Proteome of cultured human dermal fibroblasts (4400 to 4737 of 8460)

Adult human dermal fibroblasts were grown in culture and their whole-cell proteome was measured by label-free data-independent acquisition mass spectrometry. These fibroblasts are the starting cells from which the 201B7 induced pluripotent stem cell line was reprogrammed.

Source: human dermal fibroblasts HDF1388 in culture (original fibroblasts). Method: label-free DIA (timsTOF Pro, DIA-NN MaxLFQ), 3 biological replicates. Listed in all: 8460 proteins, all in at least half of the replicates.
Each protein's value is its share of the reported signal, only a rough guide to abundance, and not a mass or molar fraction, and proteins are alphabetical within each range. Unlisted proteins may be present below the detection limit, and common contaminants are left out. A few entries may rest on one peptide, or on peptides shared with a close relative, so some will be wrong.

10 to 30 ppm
- AASS (Alpha-aminoadipic semialdehyde synthase, mitochondrial)
- ABHD5 (1-acylglycerol-3-phosphate O-acyltransferase ABHD5)
- ABLIM3 (Actin-binding LIM protein 3)
- ACKR4 (Atypical chemokine receptor 4)
- ACSF3 (Malonate--CoA ligase ACSF3, mitochondrial)
- ADCY9 (Adenylate cyclase type 9)
- ADGRL2 (Adhesion G protein-coupled receptor L2)
- AFDN (Afadin)
- AGFG2 (Arf-GAP domain and FG repeat-containing protein 2)
- AHDC1 (Transcription factor Gibbin)
- AHR (Aryl hydrocarbon receptor)
- ALG12 (Dol-P-Man:Man(7)GlcNAc(2)-PP-Dol alpha-1,6-mannosyltransferase)
- ALKBH4 (Alpha-ketoglutarate-dependent dioxygenase alkB homolog 4)
- ANKHD1 (Ankyrin repeat and KH domain-containing protein 1)
- ANKLE2 (Ankyrin repeat and LEM domain-containing protein 2)
- ANKRD13D (Ankyrin repeat domain-containing protein 13D)
- ANKRD30A (Ankyrin repeat domain-containing protein 30A)
- ANKS3 (Ankyrin repeat and SAM domain-containing protein 3)
- AQR (RNA helicase aquarius)
- ARAF (Serine/threonine-protein kinase A-Raf)
- ARHGAP12 (Rho GTPase-activating protein 12)
- ARHGEF11 (Rho guanine nucleotide exchange factor 11)
- ARIH2 (E3 ubiquitin-protein ligase ARIH2)
- ARL6IP4 (ADP-ribosylation factor-like protein 6-interacting protein 4)
- ARRB1 (Beta-arrestin-1)
- ASB3 (Ankyrin repeat and SOCS box protein 3)
- ATE1 (Arginyl-tRNA--protein transferase 1)
- ATG2B (Autophagy-related protein 2 homolog B)
- ATRN (Attractin)
- AVL9 (Late secretory pathway protein AVL9 homolog)
- BAK1 (Bcl-2 homologous antagonist/killer)
- BBS2 (BBSome complex member BBS2)
- BBS9 (Protein PTHB1)
- BMAL2 (Basic helix-loop-helix ARNT-like protein 2)
- BPTF (Nucleosome-remodeling factor subunit BPTF)
- BRD4 (Bromodomain-containing protein 4)
- BSDC1 (BSD domain-containing protein 1)
- BTN3A3 (Butyrophilin subfamily 3 member A3)
- BUD31 (Protein BUD31 homolog)
- C19orf53 (Leydig cell tumor 10 kDa protein homolog)
- C1QTNF5 (Complement C1q tumor necrosis factor-related protein 5)
- C2CD5 (C2 domain-containing protein 5)
- CAB39L (Calcium-binding protein 39-like)
- CALCOCO2 (Calcium-binding and coiled-coil domain-containing protein 2)
- CAMKK2 (Calcium/calmodulin-dependent protein kinase kinase 2)
- CAMLG (Guided entry of tail-anchored proteins factor CAMLG)
- CASKIN1 (Caskin-1)
- CBS (Cystathionine beta-synthase)
- CCDC88B (Coiled-coil domain-containing protein 88B)
- CD2BP2 (CD2 antigen cytoplasmic tail-binding protein 2)
- CD55 (Complement decay-accelerating factor)
- CDC73 (Parafibromin)
- CDK17 (Cyclin-dependent kinase 17)
- CDKN1A (Cyclin-dependent kinase inhibitor 1)
- CDON (Cell adhesion molecule-related/down-regulated by oncogenes)
- CENPA (Histone H3-like centromeric protein A)
- CEP162 (Centrosomal protein of 162 kDa)
- CEP43 (Centrosomal protein 43)
- CFAP47 (Cilia- and flagella-associated protein 47)
- CGGBP1 (CGG triplet repeat-binding protein 1)
- CHDH (Choline dehydrogenase, mitochondrial)
- CHPF2 (Chondroitin sulfate glucuronyltransferase)
- CLGN (Calmegin)
- COG2 (Conserved oligomeric Golgi complex subunit 2)
- CPT2 (Carnitine O-palmitoyltransferase 2, mitochondrial)
- CRADD (Death domain-containing protein CRADD)
- CSF1 (Macrophage colony-stimulating factor 1)
- CTH (Cystathionine gamma-lyase)
- CTIF (CBP80/20-dependent translation initiation factor)
- CYGB (Cytoglobin)
- CYSTM1 (Cysteine-rich and transmembrane domain-containing protein 1)
- DAGLB (Diacylglycerol lipase-beta)
- DBR1 (Lariat debranching enzyme)
- DDX20 (Probable ATP-dependent RNA helicase DDX20)
- DENND2D (DENN domain-containing protein 2D)
- DIP2A (Disco-interacting protein 2 homolog A)
- DNAH9 (Dynein axonemal heavy chain 9)
- DNAJB12 (DnaJ homolog subfamily B member 12)
- DNAJC16 (DnaJ homolog subfamily C member 16)
- DNAJC21 (DnaJ homolog subfamily C member 21)
- DOCK8-AS1 (Uncharacterized protein DOCK8-AS1)
- DPF2 (Zinc finger protein ubi-d4)
- DRC1 (Dynein regulatory complex protein 1)
- DSEL (Dermatan-sulfate epimerase-like protein)
- DTNA (Dystrobrevin alpha)
- EFCAB14 (EF-hand calcium-binding domain-containing protein 14)
- EI24 (Etoposide-induced protein 2.4 homolog)
- EMC9 (ER membrane protein complex subunit 9)
- EPB41L3 (Band 4.1-like protein 3)
- EPHB3 (Ephrin type-B receptor 3)
- EPM2AIP1 (EPM2A-interacting protein 1)
- EXOSC7 (Exosome complex component RRP42)
- F2R (Proteinase-activated receptor 1)
- FADS1 (Acyl-CoA (8-3)-desaturase)
- FAM184A (Protein FAM184A)
- FAM91A1 (Protein FAM91A1)
- FAR1 (Fatty acyl-CoA reductase 1)
- FBXL18 (F-box/LRR-repeat protein 18)
- FDFT1 (Squalene synthase)
- FOXK2 (Forkhead box protein K2)
- GABARAPL1 (Gamma-aminobutyric acid receptor-associated protein-like 1)
- GABPA (GA-binding protein alpha chain)
- GALNT16 (Polypeptide N-acetylgalactosaminyltransferase 16)
- GALT (Galactose-1-phosphate uridylyltransferase)
- GCA (Grancalcin)
- GCSH (Glycine cleavage system H protein, mitochondrial)
- GDAP2 (Ganglioside-induced differentiation-associated protein 2)
- GEMIN4 (Gem-associated protein 4)
- GGA2 (ADP-ribosylation factor-binding protein GGA2)
- GGPS1 (Geranylgeranyl pyrophosphate synthase)
- GLT8D2 (Glycosyltransferase 8 domain-containing protein 2)
- GLUD2 (Glutamate dehydrogenase 2, mitochondrial)
- GNB1L (Guanine nucleotide-binding protein subunit beta-like protein 1)
- GNL2 (Nucleolar GTP-binding protein 2)
- GON7 (EKC/KEOPS complex subunit GON7)
- GORASP1 (Golgi reassembly-stacking protein 1)
- GSK3A (Glycogen synthase kinase-3 alpha)
- GTF2E1 (General transcription factor IIE subunit 1)
- GTF3C1 (General transcription factor 3C polypeptide 1)
- HACL1 (2-hydroxyacyl-CoA lyase 1)
- HBP1 (HMG box-containing protein 1)
- HDAC3 (Histone deacetylase 3)
- HDAC6 (Protein deacetylase HDAC6)
- HEXIM1 (Protein HEXIM1)
- HNRNPLL (Heterogeneous nuclear ribonucleoprotein L-like)
- HS2ST1 (Heparan sulfate 2-O-sulfotransferase 1)
- HSD17B7 (3-keto-steroid reductase/17-beta-hydroxysteroid dehydrogenase 7)
- IGFBP3 (Insulin-like growth factor-binding protein 3)
- IGFBP6 (Insulin-like growth factor-binding protein 6)
- IL11RA (Interleukin-11 receptor subunit alpha)
- IL1RAP (Interleukin-1 receptor accessory protein)
- INTS5 (Integrator complex subunit 5)
- ITM2B (Integral membrane protein 2B)
- ITSN2 (Intersectin-2)
- KAT7 (Histone acetyltransferase KAT7)
- KCNS2 (Delayed-rectifier potassium channel regulatory subunit KCNS2)
- KDELR1 (ER lumen protein-retaining receptor 1)
- KDM3B (Lysine-specific demethylase 3B)
- KIAA0930 (Uncharacterized protein KIAA0930)
- KIF16B (Kinesin-like protein KIF16B)
- KIF1C (Kinesin-like protein KIF1C)
- KIF3B (Kinesin-like protein KIF3B)
- KLF4 (Krueppel-like factor 4)
- LARP6 (La-related protein 6)
- LEO1 (RNA polymerase-associated protein LEO1)
- LIPA (Lysosomal acid lipase/cholesteryl ester hydrolase)
- LMBRD2 (G-protein coupled receptor-associated protein LMBRD2)
- LPGAT1 (Acyl-CoA:lysophosphatidylglycerol acyltransferase 1)
- LPIN3 (Phosphatidate phosphatase LPIN3)
- LTBR (Tumor necrosis factor receptor superfamily member 3)
- MAD2L1 (Mitotic spindle assembly checkpoint protein MAD2A)
- MAN2C1 (Alpha-mannosidase 2C1)
- MANBA (Beta-mannosidase)
- MAP3K7CL (MAP3K7 C-terminal-like protein)
- MAPRE3 (Microtubule-associated protein RP/EB family member 3)
- MBD2 (Methyl-CpG-binding domain protein 2)
- MBLAC2 (Acyl-coenzyme A thioesterase MBLAC2)
- MECR (Enoyl-[acyl-carrier-protein] reductase, mitochondrial)
- MED10 (Mediator of RNA polymerase II transcription subunit 10)
- MGMT (Methylated-DNA--protein-cysteine methyltransferase)
- MID1 (E3 ubiquitin-protein ligase Midline-1)
- MIPEP (Mitochondrial intermediate peptidase)
- MKI67 (Proliferation marker protein Ki-67)
- MOCOS (Molybdenum cofactor sulfurase)
- MRPL10 (Large ribosomal subunit protein uL10m)
- MRPL18 (Large ribosomal subunit protein uL18m)
- MRPL20 (Large ribosomal subunit protein bL20m)
- MRPL54 (Large ribosomal subunit protein mL54)
- MRPS18C (Small ribosomal subunit protein bS18m)
- MRPS2 (Small ribosomal subunit protein uS2m)
- MRPS24 (Small ribosomal subunit protein uS3m)
- MT-ND5 (NADH-ubiquinone oxidoreductase chain 5)
- MTURN (Maturin)
- MUC16 (Mucin-16)
- MYCBP2 (E3 ubiquitin-protein ligase MYCBP2)
- NAA40 (N-alpha-acetyltransferase 40)
- NAALADL2 (Inactive N-acetylated-alpha-linked acidic dipeptidase-like protein 2)
- NAGPA (N-acetylglucosamine-1-phosphodiester alpha-N-acetylglucosaminidase)
- NANP (N-acylneuraminate-9-phosphatase)
- NARS2 (Asparaginyl-tRNA synthetase)
- NCAPH (Condensin complex subunit 2)
- NCDN (Neurochondrin)
- NDE1 (Nuclear distribution protein nudE homolog 1)
- NDST1 (Bifunctional heparan sulfate N-deacetylase/N-sulfotransferase 1)
- NDUFB8 (NADH dehydrogenase [ubiquinone] 1 beta subcomplex subunit 8, mitochondrial)
- NFXL1 (NF-X1-type zinc finger protein NFXL1)
- NIP7 (60S ribosome subunit biogenesis protein NIP7 homolog)
- NMRK1 (Nicotinamide riboside kinase 1)
- NOSIP (Nitric oxide synthase-interacting protein)
- NOTCH3 (Neurogenic locus notch homolog protein 3)
- NSUN2 (RNA cytosine C(5)-methyltransferase NSUN2)
- NTNG1 (Netrin-G1)
- NUBPL (Iron-sulfur cluster transfer protein NUBPL)
- NUDT16L1 (Tudor-interacting repair regulator protein)
- NUDT3 (Diphosphoinositol polyphosphate phosphohydrolase 1)
- OAS2 (2'-5'-oligoadenylate synthase 2)
- OBSL1 (Obscurin-like protein 1)
- OC90 (Otoconin-90)
- OGFOD1 (Prolyl 3-hydroxylase OGFOD1)
- OSBPL11 (Oxysterol-binding protein-related protein 11)
- OTULIN (Ubiquitin thioesterase otulin)
- PACS2 (Phosphofurin acidic cluster sorting protein 2)
- PAK1IP1 (p21-activated protein kinase-interacting protein 1)
- PALMD (Palmdelphin)
- PCDHB1 (Protocadherin beta-1)
- PDSS2 (All trans-polyprenyl-diphosphate synthase PDSS2)
- PDXP (Chronophin)
- PEX19 (Peroxisomal biogenesis factor 19)
- PHYHD1 (Phytanoyl-CoA dioxygenase domain-containing protein 1)
- PI4KB (Phosphatidylinositol 4-kinase beta)
- PIGO (GPI ethanolamine phosphate transferase 3, catalytic subunit)
- PIP5K1A (Phosphatidylinositol 4-phosphate 5-kinase type-1 alpha)
- PLB1 (Phospholipase B1, membrane-associated)
- PLTP (Phospholipid transfer protein)
- PLXNB1 (Plexin-B1)
- PNKP (Bifunctional polynucleotide phosphatase/kinase)
- PNRC1 (Proline-rich nuclear receptor coactivator 1)
- POLR1A (DNA-directed RNA polymerase I subunit RPA1)
- PPFIBP2 (Liprin-beta-2)
- PPIH (Peptidyl-prolyl cis-trans isomerase H)
- PPP1R3G (Protein phosphatase 1 regulatory subunit 3G)
- PPP2R5B (Serine/threonine-protein phosphatase 2A 56 kDa regulatory subunit beta isoform)
- PRELP (Prolargin)
- PSG4 (Pregnancy-specific beta-1-glycoprotein 4)
- PTN (Pleiotrophin)
- PTPRS (Receptor-type tyrosine-protein phosphatase S)
- PUM3 (Pumilio homolog 3)
- PUS7 (Pseudouridylate synthase 7 homolog)
- QPCTL (Glutaminyl-peptide cyclotransferase-like protein)
- R3HCC1 (R3H and coiled-coil domain-containing protein 1)
- RAB4B (Ras-related protein Rab-4B)
- RAB7B (Ras-related protein Rab-7b)
- RALBP1 (RalA-binding protein 1)
- RAPGEF1 (Rap guanine nucleotide exchange factor 1)
- RASSF8 (Ras association domain-containing protein 8)
- RBM12B (RNA-binding protein 12B)
- RBM5 (RNA-binding protein 5)
- RCL1 (RNA 3'-terminal phosphate cyclase-like protein)
- REPS1 (RalBP1-associated Eps domain-containing protein 1)
- RFC1 (Replication factor C subunit 1)
- RFX1 (MHC class II regulatory factor RFX1)
- RIOK3 (Serine/threonine-protein kinase RIO3)
- RIOX1 (Ribosomal oxygenase 1)
- RIPK2 (Receptor-interacting serine/threonine-protein kinase 2)
- RNF181 (E3 ubiquitin-protein ligase RNF181)
- RNF20 (E3 ubiquitin-protein ligase BRE1A)
- RNF31 (E3 ubiquitin-protein ligase RNF31)
- RNF40 (E3 ubiquitin-protein ligase BRE1B)
- RNF7 (RING-box protein 2)
- RPIA (Ribose-5-phosphate isomerase)
- RRM2 (Ribonucleoside-diphosphate reductase subunit M2)
- RRN3 (RNA polymerase I-specific transcription initiation factor RRN3)
- SAR1B (Small COPII coat GTPase SAR1B)
- SATB2 (DNA-binding protein SATB2)
- SCLY (Selenocysteine lyase)
- SDAD1 (Protein SDA1 homolog)
- SDSL (Serine dehydratase-like)
- SELENOO (Protein adenylyltransferase SelO, mitochondrial)
- SELENOT (Thioredoxin reductase-like selenoprotein T)
- SETX (Probable helicase senataxin)
- SHMT1 (Serine hydroxymethyltransferase, cytosolic)
- SHPRH (E3 ubiquitin-protein ligase SHPRH)
- SKOR1 (SKI family transcriptional corepressor 1)
- SLC25A10 (Mitochondrial dicarboxylate carrier)
- SLC25A37 (Mitoferrin-1)
- SLC35A2 (UDP-galactose translocator)
- SLC49A4 (Solute carrier family 49 member 4)
- SLC4A1AP (Kanadaptin)
- SLC4A7 (Sodium bicarbonate cotransporter 3)
- SLC9A9 (Sodium/hydrogen exchanger 9)
- SMARCC1 (SWI/SNF complex subunit SMARCC1)
- SMG8 (Nonsense-mediated mRNA decay factor SMG8)
- SMIM11 (Small integral membrane protein 11)
- SMIM12 (Small integral membrane protein 12)
- SMYD5 (Protein-lysine N-trimethyltransferase SMYD5)
- SNCG (Gamma-synuclein)
- SNX15 (Sorting nexin-15)
- SNX7 (Sorting nexin-7)
- SOWAHB (Ankyrin repeat domain-containing protein SOWAHB)
- SPATA13 (Spermatogenesis-associated protein 13)
- SPATS2L (SPATS2-like protein)
- SPON2 (Spondin-2)
- SPRYD7 (SPRY domain-containing protein 7)
- SPTBN4 (Spectrin beta chain, non-erythrocytic 4)
- SQLE (Squalene monooxygenase)
- STAG1 (Cohesin subunit SA-1)
- STARD7 (StAR-related lipid transfer protein 7, mitochondrial)
- STBD1 (Starch-binding domain-containing protein 1)
- SUGP2 (SURP and G-patch domain-containing protein 2)
- SVEP1 (Sushi, von Willebrand factor type A, EGF and pentraxin domain-containing protein 1)
- TAF6 (Transcription initiation factor TFIID subunit 6)
- TANC1 (Protein TANC1)
- TANK (TRAF family member-associated NF-kappa-B activator)
- TATDN3 (Deoxyribonuclease TATDN3)
- TBRG4 (FAST kinase domain-containing protein 4)
- THBS4 (Thrombospondin-4)
- TIA1 (Cytotoxic granule associated RNA binding protein TIA1)
- TIMM17A (Mitochondrial import inner membrane translocase subunit Tim17-A)
- TIMM22 (Mitochondrial import inner membrane translocase subunit Tim22)
- TK1 (Thymidine kinase, cytosolic)
- TLR3 (Toll-like receptor 3)
- TMEM117 (Transmembrane protein 117)
- TOX4 (TOX high mobility group box family member 4)
- TRAPPC10 (Trafficking protein particle complex subunit 10)
- TRBV14 (T cell receptor beta variable 14)
- TRPM4 (Transient receptor potential cation channel subfamily M member 4)
- TRUB1 (Pseudouridylate synthase TRUB1)
- TSFM (Elongation factor Ts, mitochondrial)
- TTC41P (Putative tetratricopeptide repeat protein 41)
- TTC7A (Tetratricopeptide repeat protein 7A)
- TTC8 (Tetratricopeptide repeat protein 8)
- TTN (Titin)
- TUT4 (Terminal uridylyltransferase 4)
- TUT7 (Terminal uridylyltransferase 7)
- TXNRD3 (Thioredoxin reductase 3)
- TYMS (Thymidylate synthase)
- UBAC2 (Ubiquitin-associated domain-containing protein 2)
- UGGT2 (UDP-glucose:glycoprotein glucosyltransferase 2)
- UNC13B (Protein unc-13 homolog B)
- UQCC2 (Ubiquinol-cytochrome c reductase complex assembly factor 2)
- USP25 (Ubiquitin carboxyl-terminal hydrolase 25)
- USP48 (Ubiquitin carboxyl-terminal hydrolase 48)
- VAV2 (Guanine nucleotide exchange factor VAV2)
- VWA5A (von Willebrand factor A domain-containing protein 5A)
- WDR3 (WD repeat-containing protein 3)
- WDR4 (tRNA (guanine-N(7)-)-methyltransferase non-catalytic subunit WDR4)
- WDR55 (WD repeat-containing protein 55)
- WWC1 (Protein KIBRA)
- XIAP (E3 ubiquitin-protein ligase XIAP)
- XPNPEP2 (Xaa-Pro aminopeptidase 2)
- XPNPEP3 (Xaa-Pro aminopeptidase 3)
- XPO4 (Exportin-4)
- YIPF1 (Protein YIPF1)
- ZFYVE1 (Zinc finger FYVE domain-containing protein 1)
- ZNF20 (Zinc finger protein 20)
- ZNF512 (Zinc finger protein 512)
- ZNFX1 (NFX1-type zinc finger-containing protein 1)
- ZWILCH (Protein zwilch homolog)